# Afm, Afamin, Mus musculus [O89020]

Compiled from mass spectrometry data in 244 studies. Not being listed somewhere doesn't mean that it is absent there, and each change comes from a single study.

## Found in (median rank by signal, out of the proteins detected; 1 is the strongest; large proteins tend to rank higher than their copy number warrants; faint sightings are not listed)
- calvaria	rank 49 of 4600 (1 study)
- efferent mesenteric lymph	rank 21 of 350 (1 study)
- synovial fluid	rank 54 of 2000 (1 study)
- afferent mesenteric lymph	rank 25 of 330 (1 study)
- ascites	rank 58 of 1500 (2 studies, 46 to 71)
- blood plasma	rank 46 of 440 (19 studies, middle half 43 to 62)
- blood serum	rank 47 of 350 (7 studies, 26 to 53)
- bronchoalveolar lavage fluid	rank 78 of 690 (4 studies, 40 to 160)
- brain interstitial fluid	rank 77 of 510 (1 study)
- cerebrospinal fluid	rank 120 of 900 (8 studies, middle half 110 to 130)
- blood plasma (Mus musculus with Candida albicans)	rank 91 of 450 (1 study)
- peritoneal fluid	rank 58 of 160 (1 study)
- forearm bone	rank 370 of 6400 (1 study)
- pelvis	rank 380 of 6100 (1 study)
- urine	rank 130 of 600 (6 studies, 46 to 340)
- amniotic fluid	rank 150 of 530 (1 study)
- femur	rank 600 of 6200 (1 study)
- feces (microbial community with Mus musculus)	rank 220 of 750 (1 study)
- oral lavage	rank 130 of 200 (1 study)
- sciatic nerve	rank 680 of 5500 (6 studies, 590 to 1900)
- epididymal white adipose tissue	rank 780 of 5500 (4 studies, 270 to 880)
- subcutaneous white adipose tissue	rank 840 of 6100 (3 studies, 750 to 960)
- saliva	rank 600 of 2700 (1 study)
- gonadal adipose tissue	rank 970 of 6400 (1 study)
- neuroblastoma tumor	rank 1100 of 8200 (2 studies, 880 to 1400)
- adipose tissue	rank 1000 of 6500 (1 study)
- gonadal white adipose tissue	rank 440 of 1000 (1 study)
- right atrium	rank 1000 of 5500 (2 studies, 720 to 1400)
- left atrium	rank 1100 of 5300 (2 studies, 760 to 1400)
- mammary xenograft tumor (Homo sapiens with Mus musculus)	rank 1300 of 8100 (1 study)
- seminal vesicle	rank 370 of 560 (1 study)
- diaphragm	rank 1200 of 6100 (1 study)
- heart left ventricle	rank 1200 of 5000 (3 studies, 970 to 1300)
- subcutaneous adipose tissue	rank 1400 of 6200 (2 studies, 750 to 2100)
- primary myoblasts	rank 1400 of 6000 (1 study)
- paw skin	rank 1600 of 6900 (2 studies, 1500 to 1600)
- left ventricle	rank 1400 of 4700 (6 studies, 780 to 2500)
- cecal contents (microbial community with Mus musculus)	rank 880 of 1800 (1 study)
- brown adipose tissue	rank 1500 of 4600 (9 studies, middle half 1300 to 2300)
- heart infarct border zone	rank 1200 of 2900 (1 study)
- visceral adipose tissue	rank 1700 of 6300 (2 studies, 1600 to 1900)
- liver sinusoidal endothelial cells	rank 1800 of 6500 (1 study)
- lung	rank 1700 of 5700 (18 studies, middle half 1100 to 2900)
- ovary	rank 1900 of 6900 (2 studies, 1600 to 2300)
- lung tumor	rank 1600 of 4400 (1 study)
- right ventricle	rank 1700 of 4800 (4 studies, 1000 to 2300)
- rectus femoris muscle	rank 1300 of 2700 (1 study)
- muscle	rank 1500 of 3500 (1 study)
- heart	rank 1600 of 3800 (26 studies, middle half 1200 to 2000)
- skin	rank 1400 of 2700 (3 studies, 890 to 5200)
- tenocytes	rank 2100 of 6200 (1 study)
- tendon	rank 1400 of 3000 (2 studies, 1400 to 1500)
- gastrocnemius muscle	rank 1500 of 3000 (4 studies, 650 to 2400)
- forepaw	rank 1200 of 1800 (1 study)
- bone marrow	rank 2500 of 7600 (2 studies, 1700 to 3400)
- dorsal root ganglion	rank 2800 of 8800 (2 studies, 2500 to 3000)
- soleus muscle	rank 2000 of 4500 (6 studies, 740 to 2700)
- tibialis anterior muscle	rank 1600 of 3000 (1 study)
- kidney	rank 2300 of 5600 (14 studies, middle half 2000 to 2800)
- skeletal muscle	rank 1900 of 3800 (9 studies, middle half 1400 to 2300)
- liver	rank 2400 of 5400 (54 studies, middle half 1800 to 3000)
- aorta	rank 2200 of 4200 (2 studies, 1300 to 3000)
- spinal cord	rank 2500 of 5100 (2 studies, 2000 to 3100)
- submandibular gland	rank 2200 of 3900 (1 study)
- pancreas	rank 3100 of 7400 (2 studies, 3000 to 3300)
- thoracic aorta	rank 3400 of 7900 (1 study)
- testis	rank 3000 of 5900 (7 studies, 1900 to 4000)
- sublingual gland	rank 2500 of 3900 (1 study)
- spleen	rank 3600 of 7400 (6 studies, 1900 to 4000)
- cecum	rank 2700 of 4200 (1 study)
- stomach	rank 3900 of 7400 (2 studies, 3400 to 4400)
- CD8+ T cells	rank 3800 of 7000 (2 studies, 3500 to 4100)
- intestine	rank 4200 of 7800 (2 studies, 3900 to 4500)
- colon	rank 4500 of 8800 (3 studies, 4200 to 6000)
- hepatocytes	rank 3900 of 5900 (2 studies, 2500 to 5200)
- jejunum	rank 4500 of 7600 (2 studies, 2800 to 6300)
- brain	rank 4400 of 7100 (4 studies, 510 to 5600)
- small intestine	rank 4400 of 6900 (1 study)
- hippocampus	rank 4500 of 6700 (1 study)
- spinal cord macrophages	rank 5000 of 8400 (1 study)

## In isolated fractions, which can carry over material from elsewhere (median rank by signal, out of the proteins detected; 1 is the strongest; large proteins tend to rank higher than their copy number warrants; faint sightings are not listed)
- reprogrammed hepatocytes, culture medium	rank 57 of 1700 (1 study)
- blood serum, glycoprotein enrichment	rank 50 of 600 (1 study)
- blood serum, depleted of abundant proteins	rank 55 of 680 (4 studies, 40 to 650)
- primary hepatocytes, culture medium	rank 170 of 2900 (1 study)
- blood serum, HDL	rank 78 of 610 (1 study)
- blood plasma, depleted of abundant proteins	rank 40 of 150 (2 studies, 35 to 46)
- blood plasma, extracellular vesicles	rank 160 of 670 (1 study)
- heart left ventricle, soluble fraction	rank 470 of 3800 (1 study)
- liver, post-nuclear supernatant	rank 1100 of 3800 (1 study)
- gonadal white adipocytes, culture medium	rank 1500 of 6900 (1 study)
- cerebral cortex, cytosol	rank 2000 of 8200 (1 study)

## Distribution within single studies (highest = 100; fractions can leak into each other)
- right atrium 100, left atrium 87, left ventricle 48, right ventricle 37
- kidney 100, liver 85, brain 29
- subcutaneous white adipose tissue 100, gonadal adipose tissue 82, heart 60, skeletal muscle 48, down to brain 6
- sciatic nerve 100, paw skin 27, dorsal root ganglion 18

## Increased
- amniotic fluid of mouse fetuses; day 15 vs day 13: 1.9-fold (n=3)
- amniotic fluid of mouse fetuses; day 17 vs day 15: 1.9-fold (n=3)
- amniotic fluid of mouse fetuses; day 17 vs day 11: 5.2-fold (n=3)
- primary B cells from mouse lymph nodes; activated vs naive: quantified only in Activated control (n=3)
- primary CD4+ T cells from mice transduced with an empty vector; CD3/CD28 activation for 24 h vs non-stimulated, empty vector: 2-fold (n=4)
- mitochondria isolated from liver of adult C3H/HeJ mice; DEN-induced tumor vs saline-treated liver: 4.1-fold (n=8)
- mitochondria isolated from liver of adult C3H/HeJ mice; DEN-induced tumor vs nontumor tissue of DEN-treated mice: 4.6-fold (n=9)
- lung of adult C57BL/6J mice; bleomycin (21 days) vs PBS, in wild type: 2.1-fold (n=3)
- pancreas of mice; cerulein-induced acute pancreatitis vs sham: 2.7-fold (n=6)
- prostate tissue of mice; hormone pellet (8 weeks) vs untreated: 5.3-fold (n=7)
- spleen of C57BL/6J mice; 4 weeks vs 1 week of age: 2.3-fold (n=10)
- tears of adult female mice; corneal abrasion (18 h) vs basal, in Pax6+/+ mice: quantified only in Female WT abraded (n=5)
- tears of adult female mice; corneal abrasion (18 h) vs basal, in Pax6+/- mutant mice: quantified only in Female mutant abraded (n=5)
- testis of 11-month-old male mice; human aromatase overexpression (AROM+) vs wild type: 5.1-fold (n=3)

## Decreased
- blood plasma of C57BL/6J wild-type mice; Candida albicans infection vs naive, in wild-type mice: 2.8-fold (n=6)
- blood plasma of TCRα-deficient mice; Candida albicans infection vs naive, in TCRα-deficient mice: 1.8-fold (n=6)
- blood plasma of 8-week-old C57BL/6J wild-type mice; yeast infection (72 h) vs naive, in wild-type mice: 2.8-fold (n=6)
- blood plasma of 8-week-old TCRα-knockout mice; yeast infection (72 h) vs naive, in TCRα-knockout mice: 1.8-fold (n=6)
- blood plasma of C57BL/6 (Black) mice; 5 days after Trypanosoma brucei brucei infection vs before infection, in control Black mice: 3.4-fold (n=4)
- blood plasma of haptoglobin-knockout mice; 5 days after Trypanosoma brucei brucei infection vs before infection, in haptoglobin-knockout mice: 2.8-fold (n=4)
- blood plasma of C57BL/6 (Black) mice; 12 days after Trypanosoma brucei brucei infection vs before infection, in control Black mice: 2.7-fold (n=3)
- blood plasma of haptoglobin-knockout mice; 12 days after Trypanosoma brucei brucei infection vs before infection, in haptoglobin-knockout mice: 2.1-fold (n=3)
- serum of adult male DBA/2 mice; malaria-associated ARDS at 7 days post-infection vs uninfected control: 2.7-fold (n=4)
- serum of adult male DBA/2 mice; malaria-associated ARDS at 9 days post-infection vs uninfected control: 3.5-fold (n=4)
- DTT/ACN-treated serum of adult male DBA/2 mice; malaria-associated ARDS at 7 days post-infection vs uninfected control: 5.3-fold (n=4)
- DTT/ACN-treated serum of adult male DBA/2 mice; malaria-associated ARDS at 9 days post-infection vs uninfected control: 17-fold (n=4)
- TCA/acetone-precipitated serum of adult male DBA/2 mice; malaria-associated ARDS at 9 days post-infection vs uninfected control: 4-fold (n=4)
- brown adipose tissue of mice; Emc3 knockout vs floxed control: 1.7-fold (n=3)
- epididymal visceral white adipose tissue of mice; 8 weeks high-fat diet vs 8 weeks regular chow: 3.1-fold (n=5)
- epididymal visceral white adipose tissue of mice; 4 weeks high-fat diet then 4 weeks chow vs 8 weeks regular chow: 3.3-fold (n=5)
- hearts of adult C57BL/6J mice; Alpk3 W1538X mutant (control AAV9) vs wild type: 1.6-fold (n=5)
- kidney of C57BL/6J mice; 4 weeks vs 1 week of age: 1.5-fold (n=10)
- liver of mice; HPRT1 DsiRNA lipid nanoparticles vs no lipid nanoparticles, LDLR knockout: 4.3-fold (n=3)
- livers of adult female mice after 24 h fasting; hepatocyte Tsc1 knockout vs wild type: 1.5-fold (n=4)
- livers of adult female mice after 24 h fasting; hepatocyte Tsc1 knockout with RagA GTP vs wild type: 2.4-fold (n=4)
- lung of adult C57BL/6J mice; Adh5 knockout vs wild type, both bleomycin-treated: 1.7-fold (n=3)
- primary hepatocytes isolated from liver of adult male C57BL/6NTac mice and 2D-cultured vs liver of adult male C57BL/6NTac mice; 24 h 2D culture of primary hepatocytes vs whole liver: 5.2-fold (n=8)
- subcutaneous white adipose tissue of male C57BL/6J mice; cold (5 °C) vs thermoneutral (30 °C), 3 weeks: 1.6-fold (n=5)

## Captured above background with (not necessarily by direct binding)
- streptavidin pull-downs of blood plasma from mice with hepatocyte-targeted AAV-TBG TurboID; ER-targeted TurboID vs control AAV: 4.5-fold (n=3)
- streptavidin pull-downs of blood plasma from mice with hepatocyte-targeted AAV-TBG TurboID; membrane-tethered TurboID vs control AAV: 4.8-fold (n=3)

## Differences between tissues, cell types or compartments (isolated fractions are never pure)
- Mus musculus; dorsal spinal cord vs dorsal root ganglia: quantified only in DRG (n=6)
- Mus musculus; kidney vs brain: 3.4-fold higher (n=2)
- Mus musculus nuclear extract; kidney vs liver, ZT4: 3.7-fold higher (n=3)
- heart tissue of mice; left atrium vs left ventricle: 1.8-fold higher (n=3)
- Mus musculus; liver vs brain: 2.9-fold higher (n=2)
- Mus musculus nuclear extract; lung vs liver, ZT7: 5.9-fold higher (n=3)
- heart tissue of mice; right atrium vs right ventricle: 2.4-fold higher (n=3)
- Mus musculus T-cell blasts; exosomes vs parental cell lysate: quantified only in CD8 exosomes (n=3)
- soleus muscle of mice, dissected into parts; tendon vs central muscle: 4.2-fold higher (n=4)
- soleus muscle of mice, dissected into parts; tendon vs muscle-tendon junction: 20-fold higher (n=4)